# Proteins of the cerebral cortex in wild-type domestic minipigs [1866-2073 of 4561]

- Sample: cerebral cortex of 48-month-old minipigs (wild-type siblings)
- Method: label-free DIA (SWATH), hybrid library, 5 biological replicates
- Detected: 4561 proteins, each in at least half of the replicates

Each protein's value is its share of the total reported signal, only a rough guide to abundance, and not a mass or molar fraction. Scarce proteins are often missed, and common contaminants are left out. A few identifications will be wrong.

- MT-ND1 (NADH-ubiquinone oxidoreductase chain 1) | 52 ppm
- TBCC (Tubulin-specific chaperone C) | 52 ppm
- TXNDC12 (Thioredoxin domain-containing protein 12) | 52 ppm
- ENOSF1 (Mitochondrial enolase superfamily member 1) | 52 ppm
- GMDS (GDP-mannose 4,6 dehydratase) | 52 ppm
- NEDD4L (HECT-type E3 ubiquitin transferase) | 52 ppm
- ADAM23 (ADAM metallopeptidase domain 23) | 52 ppm
- API5 (Apoptosis inhibitor 5) | 52 ppm
- RBM4B (RNA-binding protein 4B) | 52 ppm
- ATG7 (Ubiquitin-like modifier-activating enzyme ATG7) | 52 ppm
- PDPK1 (3-phosphoinositide-dependent protein kinase 1) | 52 ppm
- NMT1 (Glycylpeptide N-tetradecanoyltransferase) | 52 ppm
- CTTNBP2 (Cortactin-binding protein 2) | 52 ppm
- GBA1 (Glucosylceramidase) | 52 ppm
- IPO9 (Importin 9) | 52 ppm
- GAPVD1 (GTPase-activating protein and VPS9 domain-containing protein 1) | 51 ppm
- TRAPPC4 (Trafficking protein particle complex subunit 4) | 51 ppm
- TANGO2 (Transport and golgi organization 2 homolog) | 51 ppm
- GFM1 (Elongation factor G, mitochondrial) | 51 ppm
- RAD23B (UV excision repair protein RAD23) | 51 ppm
- VPS52 (Vacuolar protein sorting-associated protein 52 homolog) | 51 ppm
- DGKZ (Diacylglycerol kinase) | 51 ppm
- GAS7 (Growth arrest-specific protein 7) | 51 ppm
- CAD (Multifunctional protein CAD) | 51 ppm
- HSBP1 (Heat shock factor-binding protein 1) | 51 ppm
- GLRX5 (Glutaredoxin-related protein 5, mitochondrial) | 51 ppm
- NEO1 (Neogenin) | 51 ppm
- ATP5MJ (ATP synthase membrane subunit j) | 51 ppm
- PPM1A (Protein phosphatase 1A) | 51 ppm
- ACOT13 (Acyl-coenzyme A thioesterase 13) | 51 ppm
- DNAJA4 (DnaJ heat shock protein family (Hsp40) member A4) | 51 ppm
- PPIF (Peptidyl-prolyl cis-trans isomerase) | 51 ppm
- OPTN (Optineurin) | 51 ppm
- SCG3 (Secretogranin-3) | 51 ppm
- CHCHD6 (Coiled-coil-helix-coiled-coil-helix domain containing 6) | 51 ppm
- JPT1 (Jupiter microtubule associated homolog 1) | 50 ppm
- MANF (Mesencephalic astrocyte derived neurotrophic factor) | 50 ppm
- AASDHPPT (L-aminoadipate-semialdehyde dehydrogenase-phosphopantetheinyl transferase) | 50 ppm
- ASAP2 (Arf-GAP with SH3 domain, ANK repeat and PH domain-containing protein 2 isoform a) | 50 ppm
- GGT7 (Glutathione hydrolase) | 50 ppm
- ABCE1 (ATP-binding cassette sub-family E member 1) | 50 ppm
- GRM3 (Metabotropic glutamate receptor 3) | 50 ppm
- MGST3 (Glutathione S-transferase 3, mitochondrial) | 50 ppm
- GFPT1 (Glutamine--fructose-6-phosphate aminotransferase [isomerizing] 1) | 50 ppm
- RANGAP1 (Ran GTPase-activating protein 1) | 50 ppm
- SERPINH1 (Serpin H1) | 50 ppm
- QNG1 (Queuosine 5'-phosphate N-glycosylase/hydrolase) | 50 ppm, detected in 4 of 5
- MMAB (Corrinoid adenosyltransferase MMAB) | 50 ppm
- DDO (D-aspartate oxidase) | 50 ppm
- CAPS (Calcyphosin) | 50 ppm
- PPP1R9A (Neurabin-1) | 49 ppm
- PRUNE1 (Exopolyphosphatase PRUNE1) | 49 ppm
- A0A5G2QZ41 (Calponin-homology (CH) domain-containing protein) | 49 ppm
- SNRNP200 (U5 small nuclear ribonucleoprotein 200 kDa helicase) | 49 ppm
- EPHA4 (receptor protein-tyrosine kinase) | 49 ppm
- UBE2I (SUMO-conjugating enzyme UBC9) | 49 ppm
- HMOX2 (Heme oxygenase 1) | 49 ppm
- ATXN2L (Ataxin 2 like) | 49 ppm
- SNRPN (Small nuclear ribonucleoprotein-associated protein) | 49 ppm
- IGSF21 (Immunoglobulin superfamily member 21) | 49 ppm
- RBBP7 (RB binding protein 7, chromatin remodeling factor) | 49 ppm
- A0A287A0X8 (Methyltransferase type 11 domain-containing protein) | 49 ppm
- PDCD10 (Programmed cell death protein 10) | 49 ppm
- C2CD2L (C2CD2 like) | 49 ppm
- EHD2 (EH domain containing 2) | 49 ppm
- STUM (Stum, mechanosensory transduction mediator homolog) | 49 ppm
- SIRT5 (NAD-dependent protein deacylase sirtuin-5, mitochondrial) | 49 ppm
- AMDHD2 (N-acetylglucosamine-6-phosphate deacetylase) | 49 ppm
- EXOC5 (Exocyst complex component 5) | 49 ppm
- RBBP9 (Serine hydrolase RBBP9) | 49 ppm
- C5H12orf57 (Protein C10) | 49 ppm
- CPNE3 (Copine-3) | 48 ppm
- SEC23IP (SEC23-interacting protein) | 48 ppm
- RABGAP1 (Rab GTPase-activating protein 1) | 48 ppm
- SETD7 (Histone-lysine N-methyltransferase SETD7) | 48 ppm
- RAB4B (Ras-related protein Rab-4) | 48 ppm
- KPNA6 (Importin subunit alpha) | 48 ppm
- ABHD16A (Phosphatidylserine lipase ABHD16A) | 48 ppm
- GSR (Glutathione reductase) | 48 ppm
- NT5E (5'-nucleotidase) | 48 ppm
- DDX19A (RNA helicase) | 48 ppm
- PLAA (Phospholipase A-2-activating protein) | 48 ppm
- MLEC (Malectin) | 48 ppm
- SNRNP70 (U1 small nuclear ribonucleoprotein 70 kDa) | 48 ppm
- IDE (Insulin-degrading enzyme) | 48 ppm
- CLINT1 (Clathrin interactor 1) | 48 ppm
- ARPIN (Arpin) | 48 ppm
- RBBP4 (Histone-binding protein RBBP4) | 48 ppm
- EIF3F (Eukaryotic translation initiation factor 3 subunit F) | 48 ppm
- GRM2 (Metabotropic glutamate receptor 2) | 48 ppm
- ELP1 (Elongator complex protein 1) | 48 ppm
- HERC4 (Probable E3 ubiquitin-protein ligase HERC4) | 48 ppm
- DPP10 (Dipeptidyl peptidase like 10) | 48 ppm
- GRPEL1 (GrpE protein homolog) | 48 ppm
- PPP1R1A (Protein phosphatase 1 regulatory subunit 1A) | 47 ppm
- IGBP1 (Immunoglobulin binding protein 1) | 47 ppm
- HBS1L (HBS1 like translational GTPase) | 47 ppm
- SYNRG (Synergin gamma) | 47 ppm
- PAICS (Bifunctional phosphoribosylaminoimidazole carboxylase/phosphoribosylaminoimidazole succinocarboxamide synthetase) | 47 ppm
- GRIA3 (Glutamate receptor) | 47 ppm
- DNAJC11 (DnaJ homolog subfamily C member 11) | 47 ppm
- RPL23 (Large ribosomal subunit protein uL14) | 47 ppm
- PDE4B (Phosphodiesterase) | 47 ppm
- AHNAK2 (AHNAK nucleoprotein 2) | 47 ppm
- PTBP1 (Polypyrimidine tract-binding protein 1) | 47 ppm
- CSAD (Cysteine sulfinic acid decarboxylase) | 47 ppm
- SCAMP3 (Secretory carrier-associated membrane protein) | 47 ppm
- PMPCB (Mitochondrial-processing peptidase subunit beta) | 47 ppm
- PPP1R9B (Protein phosphatase 1 regulatory subunit 9B) | 47 ppm
- DIRAS1 (DIRAS family GTPase 1) | 47 ppm
- BAG5 (BAG family molecular chaperone regulator 5) | 47 ppm
- ABHD12 (Lysophosphatidylserine lipase ABHD12) | 47 ppm
- ECPAS (Proteasome adapter and scaffold protein ECM29) | 47 ppm
- ISOC2 (Isochorismatase domain containing 2) | 47 ppm
- LNPK (Endoplasmic reticulum junction formation protein lunapark) | 47 ppm
- CDC42BPB (Serine/threonine-protein kinase MRCK beta) | 47 ppm
- MAP7D1 (MAP7 domain containing 1) | 46 ppm
- PDLIM3 (PDZ and LIM domain protein 3) | 46 ppm
- CUL4B (Cullin-4B) | 46 ppm
- FNTA (Protein farnesyltransferase/geranylgeranyltransferase type-1 subunit alpha) | 46 ppm
- GNAI3 (G protein subunit alpha i3) | 46 ppm
- PHACTR1 (Phosphatase and actin regulator) | 46 ppm
- CKAP4 (Cytoskeleton associated protein 4) | 46 ppm
- SNRPD2 (Small nuclear ribonucleoprotein Sm D2) | 46 ppm
- GHITM (Growth hormone-inducible transmembrane protein) | 46 ppm
- AP3S1 (Adaptor related protein complex 3 subunit sigma 1) | 46 ppm
- USP8 (Ubiquitin carboxyl-terminal hydrolase 8) | 46 ppm
- OXCT1 (Succinyl-CoA:3-ketoacid coenzyme A transferase 1, mitochondrial) | 46 ppm
- GSPT2 (G1 to S phase transition 2) | 46 ppm
- UBAP2L (Ubiquitin associated protein 2 like) | 46 ppm
- PGAM5 (Serine/threonine-protein phosphatase PGAM5, mitochondrial) | 46 ppm
- VPS51 (Vacuolar protein sorting-associated protein 51 homolog) | 46 ppm
- SYNGAP1 (Synaptic Ras GTPase activating protein 1) | 46 ppm
- ERH (Enhancer of rudimentary homolog) | 46 ppm
- SKIC8 (Superkiller complex protein 8) | 46 ppm
- EPN2 (Epsin 2) | 46 ppm
- CPT1A (carnitine O-palmitoyltransferase) | 46 ppm
- TKTL2 (transketolase) | 46 ppm
- MARK2 (Serine/threonine-protein kinase MARK2) | 45 ppm
- PDCD6 (Programmed cell death protein 6) | 45 ppm
- RPL30 (Large ribosomal subunit protein eL30) | 45 ppm
- LRRC57 (Leucine-rich repeat-containing protein 57) | 45 ppm
- RPS26 (Small ribosomal subunit protein eS26) | 45 ppm
- XPO5 (Exportin-5) | 45 ppm
- ARHGDIB (Rho GDP dissociation inhibitor beta) | 45 ppm
- MAN2B1 (Alpha-mannosidase) | 45 ppm
- PPP1R12A (Protein phosphatase 1 regulatory subunit) | 45 ppm
- GTF2I (General transcription factor II-I) | 45 ppm
- PPFIA4 (PTPRF interacting protein alpha 4) | 45 ppm
- DCPS (m7GpppX diphosphatase) | 45 ppm
- SNX6 (Sorting nexin) | 45 ppm
- COQ9 (Ubiquinone biosynthesis protein) | 45 ppm
- CRACDL (CRACD like) | 45 ppm, detected in 4 of 5
- TXNDC5 (Thioredoxin domain-containing protein 5) | 45 ppm
- PSME2 (Proteasome activator complex subunit 2) | 45 ppm
- SLC16A1 (Monocarboxylate transporter 1) | 45 ppm
- RBM10 (RNA-binding protein 10) | 45 ppm, detected in 4 of 5
- FLNC (Filamin C) | 45 ppm
- CLIC1 (Chloride intracellular channel protein) | 44 ppm
- COPG1 (Coatomer subunit gamma) | 44 ppm
- SPARC (SPARC) | 44 ppm
- ANKMY2 (Ankyrin repeat and MYND domain-containing protein 2) | 44 ppm
- ABCB8 (Mitochondrial potassium channel ATP-binding subunit) | 44 ppm
- RAB35 (Ras-related protein Rab-35) | 44 ppm
- PITPNM2 (Phosphatidylinositol transfer protein membrane associated 2) | 44 ppm, detected in 4 of 5
- EFR3B (Protein EFR3 homolog B) | 44 ppm
- CCDC22 (Coiled-coil domain-containing protein 22) | 44 ppm
- SAR1B (Small COPII coat GTPase SAR1B) | 44 ppm
- EIF3G (Eukaryotic translation initiation factor 3 subunit G) | 44 ppm
- ENDOG (Endonuclease) | 44 ppm
- CFAP36 (Cilia- and flagella-associated protein 36) | 44 ppm
- ATP6V0D2 (V-type proton ATPase subunit) | 44 ppm
- GATD1 (Glutamine amidotransferase-like class 1 domain-containing protein 1) | 44 ppm
- TRAPPC10 (Trafficking protein particle complex subunit 10) | 44 ppm
- SSB (Lupus La protein) | 44 ppm
- PLCXD3 (Phosphatidylinositol specific phospholipase C X domain containing 3) | 44 ppm
- COX17 (Cytochrome c oxidase copper chaperone) | 44 ppm
- MTARC2 (Mitochondrial amidoxime reducing component 2) | 44 ppm
- H3-3A (Histone H3.3) | 44 ppm
- GCDH (Glutaryl-CoA dehydrogenase, mitochondrial) | 44 ppm
- DYNLRB2 (Dynein light chain roadblock) | 44 ppm
- KCNA2 (Potassium voltage-gated channel subfamily A member 2) | 44 ppm
- ATG3 (Ubiquitin-like-conjugating enzyme ATG3) | 44 ppm
- NRBP1 (Nuclear receptor-binding protein) | 43 ppm
- FAM120A (Family with sequence similarity 120 member A) | 43 ppm
- UFM1 (Ubiquitin-fold modifier 1) | 43 ppm
- FBXL16 (F-box/LRR-repeat protein 16) | 43 ppm
- SAE1 (SUMO-activating enzyme subunit 1) | 43 ppm
- SUOX (Sulfite oxidase, mitochondrial) | 43 ppm
- DSTYK (Dual serine/threonine and tyrosine protein kinase) | 43 ppm
- HMBS (Porphobilinogen deaminase) | 43 ppm
- BCS1L (Mitochondrial chaperone BCS1) | 43 ppm
- EHHADH (Peroxisomal bifunctional enzyme) | 43 ppm
- LCP1 (Lymphocyte cytosolic protein 1) | 43 ppm
- VPS4A (vesicle-fusing ATPase) | 43 ppm
- ACAP2 (Arf-GAP with coiled-coil, ANK repeat and PH domain-containing protein) | 43 ppm
- HECW2 (HECT-type E3 ubiquitin transferase) | 43 ppm
- CACNB1 (Voltage-dependent L-type calcium channel subunit beta-1) | 43 ppm
- CNPY4 (Canopy FGF signaling regulator 4) | 43 ppm, detected in 4 of 5
- COL14A1 (Collagen alpha-1(XIV) chain) | 43 ppm
- NFU1 (NFU1 iron-sulfur cluster scaffold homolog, mitochondrial) | 43 ppm
- DTNB (Dystrobrevin) | 43 ppm
- BRAF (non-specific serine/threonine protein kinase) | 43 ppm
- ARMC1 (Armadillo repeat-containing protein 1) | 43 ppm
- PSD2 (Pleckstrin and Sec7 domain containing 2) | 43 ppm
- UFD1 (Ubiquitin recognition factor in ER-associated degradation protein 1) | 43 ppm
- PYCR2 (Pyrroline-5-carboxylate reductase) | 43 ppm
- IQGAP1 (Ras GTPase-activating-like protein IQGAP1) | 43 ppm